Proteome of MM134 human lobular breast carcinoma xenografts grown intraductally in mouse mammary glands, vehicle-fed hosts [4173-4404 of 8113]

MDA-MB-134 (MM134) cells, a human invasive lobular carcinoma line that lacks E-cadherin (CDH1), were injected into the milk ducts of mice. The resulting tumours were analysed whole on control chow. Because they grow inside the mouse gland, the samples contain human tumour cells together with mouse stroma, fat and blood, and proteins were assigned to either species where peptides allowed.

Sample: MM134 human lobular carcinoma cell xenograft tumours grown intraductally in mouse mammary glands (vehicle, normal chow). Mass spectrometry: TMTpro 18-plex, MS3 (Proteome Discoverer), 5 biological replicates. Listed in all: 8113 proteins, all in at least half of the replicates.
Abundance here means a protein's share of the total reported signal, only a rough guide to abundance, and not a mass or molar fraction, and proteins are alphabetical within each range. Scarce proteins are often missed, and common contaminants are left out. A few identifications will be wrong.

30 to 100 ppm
  Aars1 from Mus musculus
  Abcb8 from Mus musculus
  Acot13 from Mus musculus
  ACP2 from Homo sapiens
  Add3 from Mus musculus
  Adss1 from Mus musculus
  Agt from Mus musculus
  AIF1L from Homo sapiens
  Ap3d1 from Mus musculus
  ARFGAP3 from Homo sapiens
  Arsb from Mus musculus
  Art3 from Mus musculus
  ATP13A1 from Homo sapiens
  ATP9A from Homo sapiens
  BAD from Homo sapiens
  BAK1 from Homo sapiens
  Bckdhb from Mus musculus
  BECN1 from Homo sapiens
  BIRC2 from Homo sapiens
  C15orf40 from Homo sapiens
  Cd14 from Mus musculus
  Cd209d from Mus musculus
  Cd2ap from Mus musculus
  CEP170B from Homo sapiens
  CES2 from Homo sapiens
  CFL1 from Homo sapiens
  CHD3 from Homo sapiens
  Chmp2b from Mus musculus
  CHORDC1 from Homo sapiens
  CLASP1 from Homo sapiens
  COMMD6 from Homo sapiens
  COPE from Homo sapiens
  COPG1 from Homo sapiens
  COQ7 from Homo sapiens
  COQ8B from Homo sapiens
  Coq9 from Mus musculus
  Cotl1 from Mus musculus
  Cox5a from Mus musculus
  Cpped1 from Mus musculus
  Crip2 from Mus musculus
  CRKL from Homo sapiens
  CSTF2 from Homo sapiens
  CUL7 from Homo sapiens
  CXXC1 from Homo sapiens
  CYB561 from Homo sapiens
  DDC from Homo sapiens
  DDI2 from Homo sapiens
  Ddrgk1 from Mus musculus
  Dhodh from Mus musculus
  DNAJB1 from Homo sapiens
  DOP1B from Homo sapiens
  DSN1 from Homo sapiens
  Ehd1 from Mus musculus
  EIF1AD from Homo sapiens
  Eif2s2 from Mus musculus
  EIPR1 from Homo sapiens
  Emd from Mus musculus
  Eng from Mus musculus
  ENO2 from Homo sapiens
  Ep400 from Mus musculus
  EPM2AIP1 from Homo sapiens
  ERP44 from Homo sapiens
  EVL from Homo sapiens
  EXD2 from Homo sapiens
  EXOSC1 from Homo sapiens
  EXOSC4 from Homo sapiens
  FAM98B from Homo sapiens
  FIBP from Homo sapiens
  FN3K from Homo sapiens
  FTSJ3 from Homo sapiens
  FYTTD1 from Homo sapiens
  G3bp2 from Mus musculus
  G6pdx from Mus musculus
  GATA3 from Homo sapiens
  Gbp2 from Mus musculus
  GM2A from Homo sapiens
  GNL1 from Homo sapiens
  GNL2 from Homo sapiens
  GPAA1 from Homo sapiens
  GTPBP3 from Homo sapiens
  H1-5 from Mus musculus
  H2ax from Mus musculus
  Hagh from Mus musculus
  Hip1 from Mus musculus
  Hk1 from Mus musculus
  HLA-A from Homo sapiens
  Hmgb2 from Mus musculus
  HSPA12B from Homo sapiens
  Htatsf1 from Mus musculus
  IFIT5 from Homo sapiens
  Igfals from Mus musculus
  IKBIP from Homo sapiens
  Ikbip from Mus musculus
  Kif3a from Mus musculus
  LAMB1 from Homo sapiens
  LNPK from Homo sapiens
  LSM4 from Homo sapiens
  LSR from Homo sapiens
  LYRM2 from Homo sapiens
  LYRM4 from Homo sapiens
  Manf from Mus musculus
  MAPDA from Homo sapiens
  Mecp2 from Mus musculus
  Med12 from Mus musculus
  MED14 from Homo sapiens
  Mesd from Mus musculus
  Mettl14 from Mus musculus
  MGMT from Homo sapiens
  MLLT1 from Homo sapiens
  MMAB from Homo sapiens
  MMS19 from Homo sapiens
  MOB2 from Homo sapiens
  Morf4l1 from Mus musculus
  MPHOSPH8 from Homo sapiens
  MPP7 from Homo sapiens
  MPZL1 from Homo sapiens
  MRPL53 from Homo sapiens
  Mrpl53 from Mus musculus
  MRPL55 from Homo sapiens
  MRPS31 from Homo sapiens
  Mt1 from Mus musculus
  Mvd from Mus musculus
  MYO1E from Homo sapiens
  MYOM2 from Homo sapiens
  NAA30 from Homo sapiens
  Nars1 from Mus musculus
  NDUFA12 from Homo sapiens
  Ndufb7 from Mus musculus
  NEK7 from Homo sapiens
  NEU3 from Homo sapiens
  NFS1 from Homo sapiens
  NFXL1 from Homo sapiens
  NMI from Homo sapiens
  Nnt from Mus musculus
  NOSIP from Homo sapiens
  Nova2 from Mus musculus
  OCC1 from Homo sapiens
  OCIAD2 from Homo sapiens
  OSBPL2 from Homo sapiens
  PAFAH1B2 from Homo sapiens
  PALM3 from Homo sapiens
  PALMD from Homo sapiens
  Parp1 from Mus musculus
  PAXBP1 from Homo sapiens
  PDHX from Homo sapiens
  PDRG1 from Homo sapiens
  Pea15 from Mus musculus
  PECR from Homo sapiens
  PEX11B from Homo sapiens
  Phldb1 from Mus musculus
  PIGU from Homo sapiens
  PIP4K2B from Homo sapiens
  Plcd1 from Mus musculus
  POLE3 from Homo sapiens
  POLR1F from Homo sapiens
  POLR2G from Homo sapiens
  Ppm1b from Mus musculus
  Ppp1r12a from Mus musculus
  Prpf31 from Mus musculus
  Psmb1 from Mus musculus
  PSMB8 from Homo sapiens
  Rab11b from Mus musculus
  RAE1 from Homo sapiens
  RASA1 from Homo sapiens
  RDH13 from Homo sapiens
  RIMOC1 from Homo sapiens
  RNASEL from Homo sapiens
  RNF113A from Homo sapiens
  RNF14 from Homo sapiens
  ROGDI from Homo sapiens
  RPF2 from Homo sapiens
  Rpl6 from Mus musculus
  Rpl9 from Mus musculus
  RRP8 from Homo sapiens
  Rufy2 from Mus musculus
  RXRB from Homo sapiens
  S100A9 from Homo sapiens
  SCAF1 from Homo sapiens
  SCAMP2 from Homo sapiens
  Scrn1 from Mus musculus
  SEC14L2 from Homo sapiens
  SELENOP from Homo sapiens
  Sigmar1 from Mus musculus
  Slc1a5 from Mus musculus
  SMAP2 from Homo sapiens
  Sod1 from Mus musculus
  SPC24 from Homo sapiens
  SPTLC1 from Homo sapiens
  Stmn1 from Mus musculus
  STT3B from Homo sapiens
  STX3 from Homo sapiens
  STX4 from Homo sapiens
  TAF6 from Homo sapiens
  Tap2 from Mus musculus
  Tardbp from Mus musculus
  Tars1 from Mus musculus
  TARS2 from Homo sapiens
  TBC1D10A from Homo sapiens
  TBK1 from Homo sapiens
  Tbl2 from Mus musculus
  TIMM21 from Homo sapiens
  TIMM29 from Homo sapiens
  TIMP2 from Homo sapiens
  Tmem109 from Mus musculus
  TMEM97 from Homo sapiens
  Tomm40 from Mus musculus
  TPBG from Homo sapiens
  Tpsb2 from Mus musculus
  TRAM1 from Homo sapiens
  TRIM16 from Homo sapiens
  TRIM21 from Homo sapiens
  TRIM33 from Homo sapiens
  Trim72 from Mus musculus
  TRMT1 from Homo sapiens
  Ttll12 from Mus musculus
  TUBGCP2 from Homo sapiens
  Txlna from Mus musculus
  Txndc17 from Mus musculus
  UQCC3 from Homo sapiens
  USP15 from Homo sapiens
  Vps35 from Mus musculus
  Vps4a from Mus musculus
  VPS53 from Homo sapiens
  Vti1a from Mus musculus
  WFS1 from Homo sapiens
  Ywhaq from Mus musculus
  ZFAND2B from Homo sapiens
  ZHX2 from Homo sapiens
  ZMYM3 from Homo sapiens
  ZMYM4 from Homo sapiens
  ZNF24 from Homo sapiens
  ZSCAN18 from Homo sapiens